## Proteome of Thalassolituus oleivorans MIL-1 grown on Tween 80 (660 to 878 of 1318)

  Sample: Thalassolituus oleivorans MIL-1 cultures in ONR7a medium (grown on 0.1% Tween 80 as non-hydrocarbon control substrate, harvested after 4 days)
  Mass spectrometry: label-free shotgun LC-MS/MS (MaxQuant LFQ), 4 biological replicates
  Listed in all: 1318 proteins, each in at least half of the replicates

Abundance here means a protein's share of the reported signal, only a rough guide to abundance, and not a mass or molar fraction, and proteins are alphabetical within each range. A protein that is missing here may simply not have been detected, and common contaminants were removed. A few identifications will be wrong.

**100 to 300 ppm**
  bioA (Adenosylmethionine-8-amino-7-oxononanoate aminotransferase) [M5E0F1]
  cheB (Chemotaxis response regulator protein-glutamate methylesterase) [M5DTM6]
  dctQM5 (TRAP dicarboxylate transporter, inner membrane subunit QM) [M5DUV5]
  def (Peptide deformylase) [M5DYI5]
  dxs (1-deoxy-D-xylulose-5-phosphate synthase) [M5DW19]
  era (GTPase Era) [M5DPE4]
  fabZ (3-hydroxyacyl-[acyl-carrier-protein] dehydratase FabZ) [M5DTT0]
  fcl (GDP-L-fucose synthase) [M5DTX2]
  fmt (Methionyl-tRNA formyltransferase) [M5DLD5]
  folD (Bifunctional protein FolD) [M5E439]
  ftsY (Signal recognition particle receptor FtsY) [M5DLE5]
  glmM (Phosphoglucosamine mutase) [M5DUB8]
  greA (Transcription elongation factor GreA) [M5DV58]
  gshA (Glutamate--cysteine ligase) [M5DWS5]
  ligA (DNA ligase) [M5DR48]
  lpxD (UDP-3-O-acylglucosamine N-acyltransferase) [M5DUB0]
  msrA (Peptide methionine sulfoxide reductase MsrA) [M5DPN1]
  nadK (NAD kinase) [M5E1Y5]
  nusB (N utilization substance protein B homolog) [M5DWB7]
  oadG (Probable oxaloacetate decarboxylase gamma chain) [M5DU99]
  parD (DNA topoisomerase 4 subunit B) [M5DN23]
  pdxB (Erythronate-4-phosphate dehydrogenase) [M5DT20]
  pdxH (Pyridoxine/pyridoxamine 5-phosphate oxidase) [M5DQB0]
  prfA (Peptide chain release factor 1) [M5DQ24]
  purE (N5-carboxyaminoimidazole ribonucleotide mutase) [M5E541]
  rpiA (Ribose-5-phosphate isomerase A) [M5DVR1]
  rpsO (30S ribosomal protein S15) [M5DT90]
  rsfS (Ribosomal silencing factor RsfS) [M5E773]
  secF (Protein-export membrane protein SecF) [M5E2C6]
  surA (Chaperone SurA) [M5DNN2]
  thyA (Thymidylate synthase) [M5E9L7]
  TOL_0023 (Alpha/beta hydrolase fold protein) [M5DN19]
  TOL_0074 (diguanylate cyclase) [M5DMD9]
  TOL_0099 (Lysophospholipase) [M5DMG7]
  TOL_0131 (Lipid A biosynthesis lauroyl acyltransferase) [M5DLE2]
  TOL_0175 (SpoT gene product) [M5DML5]
  TOL_0223 (Aldehyde dehydrogenase) [M5DMT3]
  TOL_0250 (Permease) [M5DMS0]
  TOL_0259 (DUF484 domain-containing protein) [M5DNI5]
  TOL_0301 (Polyamine-transporting ATPase) [M5DYZ2]
  TOL_0313 (Bactofilin) [M5DN02]
  TOL_0364 (Band 7 domain-containing protein) [M5DN31]
  TOL_0368 (Type VI secretion protein) [M5DLV4]
  TOL_0392 (TPS family secretin) [M5DZ89]
  TOL_0406 (Elongation factor P-like protein) [M5DN35]
  TOL_0452 (Uncharacterized protein) [M5DN83]
  TOL_0512 (Methyl-accepting chemotaxis sensory transducer) [M5DND3]
  TOL_0591 (SpoVR family protein) [M5DZW6]
  TOL_0614 (Uncharacterized protein) [M5DPL0]
  TOL_0622 (Uncharacterized protein) [M5DMF8]
  TOL_0650 (Anthranilate synthase component II) [M5DNS0]
  TOL_0653 (cAMP-regulatory protein) [M5DNU0]
  TOL_0673 (Hybrid peroxiredoxin hyPrx5) [M5DNW0]
  TOL_0692 (Pilin) [M5DMK6]
  TOL_0751 (Methyl-accepting chemotaxis protein) [M5E0B6]
  TOL_0806 (Cell division protein ftsA) [M5E0I9]
  TOL_0833 (TPR repeat-containing protein) [M5DMW9]
  TOL_0950 (Uncharacterized protein) [M5DPP5]
  TOL_0953 (Ancillary SecYEG translocon subunit) [M5E129]
  TOL_0997 (HDOD domain-containing protein) [M5DPL3]
  TOL_1174 (Mobilization protein MobD) [M5DR45]
  TOL_1316 (Uncharacterized protein) [M5DQN7]
  TOL_1371 (Putative acetyltransferase) [M5DQT1]
  TOL_1457 (Nitrate-binding protein NasS) [M5DRU1]
  TOL_1466 (Alanine dehydrogenase) [M5DR22]
  TOL_1485 (Signal transduction protein) [M5DPQ1]
  TOL_1544 (MoxR protein) [M5E355]
  TOL_1578 (DNA mimic protein DMP19 C-terminal domain-containing protein) [M5DR85]
  TOL_1585 (DNA polymerase III subunits gamma and tau) [M5E3B9]
  TOL_1628 (Putative phosphoenolpyruvate synthase regulatory protein) [M5DSC5]
  TOL_1670 (XthA gene product) [M5E3M0]
  TOL_1763 (General secretory pathway component, cryptic) [M5DSM1]
  TOL_1764 (Nucleotide sugar dehydrogenase) [M5DRP3]
  TOL_1986 (Dyp-type peroxidase C-terminal domain-containing protein) [M5DR40]
  TOL_1997 (ABM domain-containing protein) [M5DSK6]
  TOL_1999 (Cytochrome c oxidase, cbb3-type, subunit I) [M5DSA4]
  TOL_2008 (Transcriptional regulator Anr) [M5DT80]
  TOL_2030 (diguanylate cyclase) [M5E4L7]
  TOL_2034 (Short-chain dehydrogenase/reductase SDR) [M5DSE3]
  TOL_2036 (HAMP domain-containing protein) [M5DRA2]
  TOL_2038 (Acyl-CoA synthase) [M5DTB3]
  TOL_2113 (Phosphogluconate dehydratase) [M5DTJ6]
  TOL_2114 (6-phosphogluconolactonase) [M5DSP5]
  TOL_2200 (Outer membrane efflux protein) [M5DSX3]
  TOL_2208 (Acyl-CoA synthetases (AMP-forming)/AMP-acid ligases II) [M5DT71]
  TOL_2219 (Hypothetical ABC-type phosphate/phosphonate transport system, periplasmic component) [M5DTT2]
  TOL_2371 (Oxidoreductase FAD/NAD(P)-binding subunit) [M5DU55]
  TOL_2406 (Aminotransferase) [M5DU81]
  TOL_2439 (Zinc metalloprotease) [M5DSD3]
  TOL_2450 (Probable ATP-dependent RNA helicase) [M5DTU5]
  TOL_2508 (Probable methyl-accepting chemotaxis protein) [M5DU09]
  TOL_2572 (Sulfotransferase family protein) [M5DST2]
  TOL_2604 (Dienelactone hydrolase-like enzyme) [M5DUD1]
  TOL_2614 (Type II secretory pathway, ATPase PulE/Tfp pilus assembly pathway, ATPase PilB) [M5DUE2]
  TOL_2618 (Phosphate starvation-inducible protein PhoH-like ATPase) [M5DSZ1]
  TOL_2624 (Thiol:disulfide interchange protein) [M5DUF2]
  TOL_2631 (Na/Pi-cotransporter II-related protein) [M5DU42]
  TOL_2646 (Thioesterase superfamily protein) [M5DU65]
  TOL_2840 (FMN oxidoreductase) [M5DTK5]
  TOL_2888 (Octaprenyl-diphosphate synthase) [M5DUQ3]
  TOL_2992 (Hydrolase yhcX) [M5DVS7]
  TOL_3046 (GTPase) [M5DVJ7]
  TOL_3328 (ATP-binding protein) [M5DW95]
  TOL_3330 (Dynamin N-terminal domain-containing protein) [M5DVW7]
  TOL_3525 (Twitching motility protein PilU) [M5DWG0]
  TOL_3539 (Aspartate/glutamate/uridylate kinase) [M5DX49]
  TOL_3545 (Medium-chain acyl-CoA synthetase) [M5DWI0]
  TOL_3562 (Thioredoxin) [M5DVR7]
  TOL_3602 (Signal transduction protein) [M5DVW6]
  TOL_3624 (Signal transduction histidine kinase) [M5DX38]
  TOL_3672 (HemY N-terminal domain-containing protein) [M5DWW6]
  tsaD (tRNA N6-adenosine threonylcarbamoyltransferase) [M5DNL1]
  ubiD (3-octaprenyl-4-hydroxybenzoate carboxy-lyase) [M5DX87]
  zipA (Cell division protein ZipA) [M5DQD8]
  zwf (Glucose-6-phosphate 1-dehydrogenase) [M5E502]

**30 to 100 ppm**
  bamD (Outer membrane protein assembly factor BamD) [M5E727]
  ccmG (Periplasmic thioredoxin of cytochrome c-type biogenesis, subunit CcmG) [M5DQV4]
  coaD (Phosphopantetheine adenylyltransferase) [M5DMP9]
  dctP2 (TRAP dicarboxylate transporter, periplasmic subunit P) [M5DX74]
  dksA (RNA polymerase-binding transcription factor DksA) [M5DVE5]
  glmS (Glutamine--fructose-6-phosphate aminotransferase [isomerizing]) [M5DMH1]
  hflD (High frequency lysogenization protein HflD homolog) [M5DSP8]
  hflX (GTPase HflX) [M5E7M2]
  hisI (Phosphoribosyl-AMP cyclohydrolase) [M5DYS7]
  hldE (Bifunctional protein HldE) [M5DY89]
  hslO (33 kDa chaperonin) [M5DW04]
  kdsB (3-deoxy-manno-octulosonate cytidylyltransferase) [M5DS18]
  leuD (3-isopropylmalate dehydratase small subunit) [M5E330]
  metX (Homoserine O-acetyltransferase) [M5E9C3]
  miaB (tRNA-2-methylthio-N(6)-dimethylallyladenosine synthase) [M5DQ11]
  msrB (Peptide methionine sulfoxide reductase MsrB) [M5E4C8]
  nhaB (Na(+)/H(+) antiporter NhaB) [M5DS45]
  nqrD (Na(+)-translocating NADH-quinone reductase subunit D) [M5DTF4]
  pdxA (4-hydroxythreonine-4-phosphate dehydrogenase) [M5DPJ7]
  phoR1 (Sensor signal transduction histidine kinase PhoR) [M5DYK7]
  proB (Glutamate 5-kinase) [M5E748]
  rimM (Ribosome maturation factor RimM) [M5E6D6]
  rimP (Ribosome maturation factor RimP) [M5DT94]
  rlmL (Ribosomal RNA large subunit methyltransferase K/L) [M5DQF4]
  ruvB (Holliday junction ATP-dependent DNA helicase RuvB) [M5E534]
  tatB (Sec-independent protein translocase protein TatB) [M5DLK9]
  thiI (Probable tRNA sulfurtransferase) [M5E3M3]
  TOL_0280 (Capsular polysaccharide biosynthesis protein) [M5DMU1]
  TOL_0291 (MoxR-like ATPase) [M5DYY1]
  TOL_0339 (Esterase/lipase/thioesterase family protein) [M5DNP5]
  TOL_0359 (Methyl-accepting chemotaxis protein) [M5DN27]
  TOL_0369 (DotU) [M5DN34]
  TOL_0441 (NADH dehydrogenase) [M5DN61]
  TOL_0558 (Lipoprotein) [M5DPE0]
  TOL_0560 (CPx-type copper ATPase) [M5DZT3]
  TOL_0562 (Cytochrome c family protein) [M5DNI7]
  TOL_0581 (GatB/YqeY domain-containing protein) [M5DZV4]
  TOL_0664 (Uncharacterized protein) [M5DPP3]
  TOL_0668 (UDP-N-acetylmuramate:L-alanyl-gamma-D-glutamyl-meso-diaminopimelate ligase) [M5DNV4]
  TOL_0684 (PepSY-associated TM helix) [M5DPQ9]
  TOL_0821 (ATPase involved in DNA repair) [M5E0L0]
  TOL_0881 (Putative ABC-type multidrug transport system,ATPase and permease component) [M5DQ62]
  TOL_0904 (DUF4442 domain-containing protein) [M5DN28]
  TOL_0957 (Acyl-CoA dehydrogenase) [M5DPI1]
  TOL_1043 (Phospholipid/glycerol acyltransferase domain-containing protein) [M5DQQ7]
  TOL_1054 (Phospholipid/glycerol acyltransferase domain-containing protein) [M5DPS6]
  TOL_1099 (Methylamine utilization protein) [M5DPY4]
  TOL_1139 (DUF2797 domain-containing protein) [M5DQ15]
  TOL_1142 (Photosynthesis system II assembly factor Ycf48/Hcf136-like domain-containing protein) [M5DQB8]
  TOL_1154 (Probable ATP-binding component of ABC transporter) [M5DR29]
  TOL_1167 (Probable signal peptide protein) [M5DNR7]
  TOL_1211 (Lumazine protein) [M5E236]
  TOL_1349 (Hypoxanthine-guanine phosphoribosyltransferase) [M5E2F5]
  TOL_1399 (Electron transport complex subunit G) [M5E2K4]
  TOL_1572 (ABC transporter) [M5DS68]
  TOL_1577 (Alpha/beta hydrolase fold protein) [M5DS73]
  TOL_1630 (AB hydrolase-1 domain-containing protein) [M5E3I5]
  TOL_1641 (Pseudouridine synthase) [M5DQ84]
  TOL_1777 (Acyl-CoA synthetase (NDP forming)) [M5DRQ3]
  TOL_1786 (Uroporphyrin-III C-methyltransferase-like protein) [M5DRZ5]
  TOL_1827 (Two-component response regulator) [M5DSR3]
  TOL_1837 (SohB protein, peptidase U7 family) [M5DSS1]
  TOL_1880 (MotA/TolQ/ExbB proton channel family protein) [M5DS79]
  TOL_1927 (Copper resistance protein B) [M5DSC3]
  TOL_1963 (Aconitate hydratase) [M5DT29]
  TOL_1973 (Short-chain dehydrogenase/reductase SDR) [M5DT40]
  TOL_1990 (Beta-ketoacyl synthase, C-terminal domain protein) [M5E4H5]
  TOL_1992 (DUF3127 domain-containing protein) [M5DSK0]
  TOL_2049 (Peptidyl-prolyl cis-trans isomerase) [M5DSF9]
  TOL_2095 (Thiamine biosynthesis protein ThiO) [M5E4X1]
  TOL_2126 (Outer membrane protein) [M5DSS0]
  TOL_2150 (Transcriptional regulator, LysR family protein) [M5DRN3]
  TOL_2213 (Putative sulfotransferase protein) [M5DT75]
  TOL_2235 (CRISPR-associated protein, CT1133 family) [M5DSZ9]
  TOL_2277 (Teichoic-acid-transporting ATPase) [M5DT27]
  TOL_2279 (GlgA3 gene product) [M5DRY4]
  TOL_2292 (N-ethylammeline chlorohydrolase) [M5DT41]
  TOL_2427 (Heme NO-binding domain-containing protein) [M5DTH3]
  TOL_2449 (Pirin-related protein) [M5DSE6]
  TOL_2526 (Peptide chain release factor 2) [M5E631]
  TOL_2617 (Uncharacterized protein) [M5E6C5]
  TOL_2668 (Glutathione S-transferase) [M5DT54]
  TOL_2689 (Sodium ion-translocating decarboxylase subunit beta) [M5DUL9]
  TOL_2701 (Metallo-beta-lactamase family protein) [M5DUA4]
  TOL_2742 (Ferric uptake regulation protein) [M5DUD5]
  TOL_2848 (Diguanylate cyclase/phosphodiesterase) [M5DUL5]
  TOL_2863 (Pseudouridine synthase) [M5DUM9]
  TOL_2900 (DUF3549 domain-containing protein) [M5DTQ4]
  TOL_2977 (Rhodanese domain-containing protein) [M5DVR2]
  TOL_3030 (Bifunctional NAD(P)H-hydrate repair enzyme) [M5DU56]
  TOL_3047 (Signal transduction membrane protein) [M5DVY4]
  TOL_3048 (Phosphoserine phosphatase SerB:HAD-superfamily hydrolase, subfamily IB (PSPase-like)) [M5DV70]
  TOL_3135 (cyclic-guanylate-specific phosphodiesterase) [M5DUI1]
  TOL_3220 (Flagellar motor protein) [M5DUS1]
  TOL_3243 (Penicillin-binding protein) [M5DVR0]
  TOL_3499 (DUF3696 domain-containing protein) [M5DX11]
  TOL_3538 (Uncharacterized protein) [M5DWU4]
  TOL_3561 (Exopolyphosphatase) [M5E9G9]
  TOL_3606 (SAM-dependent methyltransferase) [M5E9N5]
  TOL_3608 (2-octaprenyl-3-methyl-6-methoxy-1,4-benzoquinol hydroxylase) [M5DX14]
  TOL_3683 (Uncharacterized protein) [M5E9Z3]
  tpm (Thiopurine S-methyltransferase) [M5DN13]
  trpD (Anthranilate phosphoribosyltransferase) [M5E027]
  uppS (Ditrans,polycis-undecaprenyl-diphosphate synthase ((2E,6E)-farnesyl-diphosphate specific)) [M5DTI8]